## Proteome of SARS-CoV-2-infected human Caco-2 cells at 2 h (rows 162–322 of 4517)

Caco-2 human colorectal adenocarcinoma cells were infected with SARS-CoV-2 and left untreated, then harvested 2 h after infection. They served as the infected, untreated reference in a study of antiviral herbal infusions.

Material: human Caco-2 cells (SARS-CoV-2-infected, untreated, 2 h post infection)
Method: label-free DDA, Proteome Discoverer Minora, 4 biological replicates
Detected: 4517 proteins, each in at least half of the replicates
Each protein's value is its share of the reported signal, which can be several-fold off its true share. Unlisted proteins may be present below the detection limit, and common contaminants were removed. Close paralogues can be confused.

| rank | symbol | description | share (%) |
| --- | --- | --- | --- |
| 162 | HNRNPA3 | Heterogeneous nuclear ribonucleoprotein A3 | 0.12 |
| 163 | RPS14 | Small ribosomal subunit protein uS11 | 0.12 |
| 164 | RPL13A | Large ribosomal subunit protein uL13 | 0.11 |
| 165 | ILF3 | Interleukin enhancer-binding factor 3 | 0.11 |
| 166 | RPS19 | Small ribosomal subunit protein eS19 | 0.11 |
| 167 | RPL10 | Large ribosomal subunit protein uL16 | 0.11 |
| 168 | HADHA | Trifunctional enzyme subunit alpha, mitochondrial | 0.11 |
| 169 | MATR3 | Matrin-3 | 0.11 |
| 170 | EIF6 | Eukaryotic translation initiation factor 6 | 0.11 |
| 171 | RPL8 | Large ribosomal subunit protein uL2 | 0.11 |
| 172 | SLC25A3 | Solute carrier family 25 member 3 | 0.11 |
| 173 | HNRNPM | Heterogeneous nuclear ribonucleoprotein M | 0.11 |
| 174 | PHGDH | D-3-phosphoglycerate dehydrogenase | 0.11 |
| 175 | GART | Trifunctional purine biosynthetic protein adenosine-3 | 0.11 |
| 176 | HYOU1 | Hypoxia up-regulated protein 1 | 0.11 |
| 177 | HNRNPL | Heterogeneous nuclear ribonucleoprotein L | 0.11 |
| 178 | HSPH1 | Heat shock protein 105 kDa | 0.11 |
| 179 | EIF3A | Eukaryotic translation initiation factor 3 subunit A | 0.11 |
| 180 | PRPF8 | Pre-mRNA-processing-splicing factor 8 | 0.11 |
| 181 | GFPT1 | Glutamine--fructose-6-phosphate aminotransferase [isomerizing] 1 | 0.11 |
| 182 | FKBP4 | Peptidyl-prolyl cis-trans isomerase FKBP4 | 0.11 |
| 183 | VDAC2 | Non-selective voltage-gated ion channel VDAC2 | 0.11 |
| 184 | ACAT1 | Acetyl-CoA acetyltransferase, mitochondrial | 0.1 |
| 185 | PRDX2 | Peroxiredoxin-2 | 0.1 |
| 186 | ALDH1A1 | Aldehyde dehydrogenase 1A1 | 0.1 |
| 187 | OLA1 | Obg-like ATPase 1 | 0.1 |
| 188 | CS | Citrate synthase, mitochondrial | 0.1 |
| 189 | PTBP1 | Polypyrimidine tract-binding protein 1 | 0.1 |
| 190 | RPL27 | Large ribosomal subunit protein eL27 | 0.1 |
| 191 | RARS1 | Arginine--tRNA ligase, cytoplasmic | 0.1 |
| 192 | C1QBP | Complement component 1 Q subcomponent-binding protein, mitochondrial | 0.099 |
| 193 | RALY | RNA-binding protein Raly | 0.099 |
| 194 | PAICS | Bifunctional phosphoribosylaminoimidazole carboxylase/phosphoribosylaminoimidazole succinocarboxamide synthetase | 0.097 |
| 195 | ST13 | Hsc70-interacting protein | 0.097 |
| 196 | ACO2 | Aconitate hydratase, mitochondrial | 0.097 |
| 197 | IDH1 | Isocitrate dehydrogenase [NADP] cytoplasmic | 0.096 |
| 198 | EIF4G1 | Eukaryotic translation initiation factor 4 gamma 1 | 0.096 |
| 199 | MDH1 | Malate dehydrogenase, cytoplasmic | 0.095 |
| 200 | COPA | Coatomer subunit alpha | 0.095 |
| 201 | GDI2 | Rab GDP dissociation inhibitor beta | 0.095 |
| 202 | DDX3X | ATP-dependent RNA helicase DDX3X | 0.093 |
| 203 | SDHA | Succinate dehydrogenase [ubiquinone] flavoprotein subunit, mitochondrial | 0.092 |
| 204 | IMMT | MICOS complex subunit MIC60 | 0.092 |
| 205 | DARS1 | Aspartate--tRNA ligase, cytoplasmic | 0.092 |
| 206 | KHSRP | Far upstream element-binding protein 2 | 0.091 |
| 207 | ILF2 | Interleukin enhancer-binding factor 2 | 0.091 |
| 208 | ETFA | Electron transfer flavoprotein subunit alpha, mitochondrial | 0.091 |
| 209 | RPS6 | Small ribosomal subunit protein eS6 | 0.09 |
| 210 | MAPRE1 | Microtubule-associated protein RP/EB family member 1 | 0.09 |
| 211 | GCN1 | Stalled ribosome sensor GCN1 | 0.09 |
| 212 | SHMT2 | Serine hydroxymethyltransferase, mitochondrial | 0.09 |
| 213 | GOT2 | Aspartate aminotransferase, mitochondrial | 0.09 |
| 214 | GMPS | GMP synthase [glutamine-hydrolyzing] | 0.089 |
| 215 | PCNA | Proliferating cell nuclear antigen | 0.088 |
| 216 | RPS7 | Small ribosomal subunit protein eS7 | 0.088 |
| 217 | RPS20 | Small ribosomal subunit protein uS10 | 0.088 |
| 218 | IPO5 | Importin-5 | 0.087 |
| 219 | EIF2S3 | Eukaryotic translation initiation factor 2 subunit 3 | 0.087 |
| 220 | ETFB | Electron transfer flavoprotein subunit beta | 0.086 |
| 221 | SYNCRIP | Heterogeneous nuclear ribonucleoprotein Q | 0.086 |
| 222 | NHERF1 | Na(+)/H(+) exchange regulatory cofactor NHE-RF1 | 0.085 |
| 223 | H2AZ2 | Histone H2A.V | 0.085 |
| 224 | ECHS1 | Enoyl-CoA hydratase, mitochondrial | 0.085 |
| 225 | MACROH2A1 | Core histone macro-H2A.1 | 0.084 |
| 226 | RPL13 | Large ribosomal subunit protein eL13 | 0.084 |
| 227 | XPO1 | Exportin-1 | 0.084 |
| 228 | ACLY | ATP-citrate synthase | 0.084 |
| 229 | PYGL | Glycogen phosphorylase, liver form | 0.084 |
| 230 | MCM7 | DNA replication licensing factor MCM7 | 0.083 |
| 231 | TOP1 | DNA topoisomerase 1 | 0.083 |
| 232 | RPS15A | Small ribosomal subunit protein uS8 | 0.083 |
| 233 | HADHB | Trifunctional enzyme subunit beta, mitochondrial | 0.082 |
| 234 | NUMA1 | Nuclear mitotic apparatus protein 1 | 0.082 |
| 235 | EFTUD2 | 116 kDa U5 small nuclear ribonucleoprotein component | 0.082 |
| 236 | IMPDH2 | Inosine-5'-monophosphate dehydrogenase 2 | 0.081 |
| 237 | RPL17 | Large ribosomal subunit protein uL22 | 0.081 |
| 238 | TALDO1 | Transaldolase | 0.081 |
| 239 | TAGLN2 | Transgelin-2 | 0.08 |
| 240 | SFPQ | Splicing factor, proline- and glutamine-rich | 0.08 |
| 241 | CAD | Multifunctional protein CAD | 0.08 |
| 242 | RAB7A | Ras-related protein Rab-7a | 0.08 |
| 243 | SND1 | Staphylococcal nuclease domain-containing protein 1 | 0.08 |
| 244 | DDX5 | Probable ATP-dependent RNA helicase DDX5 | 0.08 |
| 245 | RPS12 | Small ribosomal subunit protein eS12 | 0.08 |
| 246 | RPL14 | Large ribosomal subunit protein eL14 | 0.08 |
| 247 | YWHAQ | 14-3-3 protein theta | 0.079 |
| 248 | MCM6 | DNA replication licensing factor MCM6 | 0.079 |
| 249 | RPS23 | Small ribosomal subunit protein uS12 | 0.079 |
| 250 | RPL18A | Large ribosomal subunit protein eL20 | 0.079 |
| 251 | RPN2 | Dolichyl-diphosphooligosaccharide--protein glycosyltransferase subunit 2 | 0.078 |
| 252 | PSMA7 | Proteasome subunit alpha type-7 | 0.078 |
| 253 | ALDH2 | Aldehyde dehydrogenase, mitochondrial | 0.078 |
| 254 | ALDH18A1 | Delta-1-pyrroline-5-carboxylate synthase | 0.078 |
| 255 | GOT1 | Aspartate aminotransferase, cytoplasmic | 0.077 |
| 256 | SRSF1 | Serine/arginine-rich splicing factor 1 | 0.077 |
| 257 | CAND1 | Cullin-associated NEDD8-dissociated protein 1 | 0.076 |
| 258 | RPL31 | Large ribosomal subunit protein eL31 | 0.076 |
| 259 | HNRNPF | Heterogeneous nuclear ribonucleoprotein F | 0.076 |
| 260 | FABP1 | Fatty acid-binding protein, liver | 0.076 |
| 261 | EIF2S1 | Eukaryotic translation initiation factor 2 subunit 1 | 0.076 |
| 262 | HNRNPD | Heterogeneous nuclear ribonucleoprotein D0 | 0.075 |
| 263 | KPNA2 | Importin subunit alpha-1 | 0.075 |
| 264 | CTNNA1 | Catenin alpha-1 | 0.075 |
| 265 | RPL15 | Large ribosomal subunit protein eL15 | 0.075 |
| 266 | PSMD2 | 26S proteasome non-ATPase regulatory subunit 2 | 0.075 |
| 267 | DDX17 | Probable ATP-dependent RNA helicase DDX17 | 0.075 |
| 268 | RPS10 | Small ribosomal subunit protein eS10 | 0.075 |
| 269 | TPM3 | Tropomyosin alpha-3 chain | 0.074 |
| 270 | RPL11 | Large ribosomal subunit protein uL5 | 0.074 |
| 271 | STRAP | Serine-threonine kinase receptor-associated protein | 0.074 |
| 272 | DDOST | Dolichyl-diphosphooligosaccharide--protein glycosyltransferase 48 kDa subunit | 0.073 |
| 273 | NOP56 | Nucleolar protein 56 | 0.073 |
| 274 | JUP | Junction plakoglobin | 0.072 |
| 275 | TARS1 | Threonine--tRNA ligase 1, cytoplasmic | 0.072 |
| 276 | VCL | Vinculin | 0.072 |
| 277 | RPL27A | Large ribosomal subunit protein uL15 | 0.072 |
| 278 | PGAM1 | Phosphoglycerate mutase 1 | 0.071 |
| 279 | TRAP1 | Heat shock protein 75 kDa, mitochondrial | 0.071 |
| 280 | UGP2 | UTP--glucose-1-phosphate uridylyltransferase | 0.071 |
| 281 | PSMB5 | Proteasome subunit beta type-5 | 0.07 |
| 282 | CDH17 | Cadherin-17 | 0.07 |
| 283 | MIF | Macrophage migration inhibitory factor | 0.07 |
| 284 | MKI67 | Proliferation marker protein Ki-67 | 0.069 |
| 285 | NONO | Non-POU domain-containing octamer-binding protein | 0.069 |
| 286 | PRDX3 | Thioredoxin-dependent peroxide reductase, mitochondrial | 0.069 |
| 287 | UGDH | UDP-glucose 6-dehydrogenase | 0.069 |
| 288 | RANBP1 | Ran-specific GTPase-activating protein | 0.069 |
| 289 | MCM2 | DNA replication licensing factor MCM2 | 0.069 |
| 290 | TPD52L2 | Tumor protein D54 | 0.069 |
| 291 | DDB1 | DNA damage-binding protein 1 | 0.068 |
| 292 | PPP2R1A | Serine/threonine-protein phosphatase 2A 65 kDa regulatory subunit A alpha isoform | 0.068 |
| 293 | DPP4 | Dipeptidyl peptidase 4 | 0.068 |
| 294 | CTTN | Src substrate cortactin | 0.067 |
| 295 | RPL35 | Large ribosomal subunit protein uL29 | 0.067 |
| 296 | ATP5PO | ATP synthase peripheral stalk subunit OSCP, mitochondrial | 0.067 |
| 297 | PRKCSH | Glucosidase 2 subunit beta | 0.067 |
| 298 | PARK7 | Parkinson disease protein 7 | 0.067 |
| 299 | ATP2A2 | Sarcoplasmic/endoplasmic reticulum calcium ATPase 2 | 0.066 |
| 300 | DDX1 | ATP-dependent RNA helicase DDX1 | 0.066 |
| 301 | MCM3 | DNA replication licensing factor MCM3 | 0.066 |
| 302 | FDPS | Farnesyl pyrophosphate synthase | 0.066 |
| 303 | MCM4 | DNA replication licensing factor MCM4 | 0.066 |
| 304 | AARS1 | Alanine--tRNA ligase, cytoplasmic | 0.066 |
| 305 | SF3B3 | Splicing factor 3B subunit 3 | 0.066 |
| 306 | RPL19 | Large ribosomal subunit protein eL19 | 0.066 |
| 307 | CORO1C | Coronin-1C | 0.065 |
| 308 | EIF3B | Eukaryotic translation initiation factor 3 subunit B | 0.065 |
| 309 | RAD23B | UV excision repair protein RAD23 homolog B | 0.065 |
| 310 | RPL24 | Large ribosomal subunit protein eL24 | 0.065 |
| 311 | EPRS1 | Bifunctional glutamate/proline--tRNA ligase | 0.064 |
| 312 | SF3B1 | Splicing factor 3B subunit 1 | 0.064 |
| 313 | TRIM28 | Transcription intermediary factor 1-beta | 0.064 |
| 314 | FKBP3 | Peptidyl-prolyl cis-trans isomerase FKBP3 | 0.064 |
| 315 | YARS1 | Tyrosine--tRNA ligase, cytoplasmic | 0.064 |
| 316 | NASP | Nuclear autoantigenic sperm protein | 0.064 |
| 317 | SERBP1 | SERPINE1 mRNA-binding protein 1 | 0.063 |
| 318 | RPS17 | Small ribosomal subunit protein eS17 | 0.062 |
| 319 | PSME1 | Proteasome activator complex subunit 1 | 0.062 |
| 320 | EML4 | Echinoderm microtubule-associated protein-like 4 | 0.062 |
| 321 | DHX15 | ATP-dependent RNA helicase DHX15 | 0.062 |
| 322 | EIF4A3 | Eukaryotic initiation factor 4A-III | 0.061 |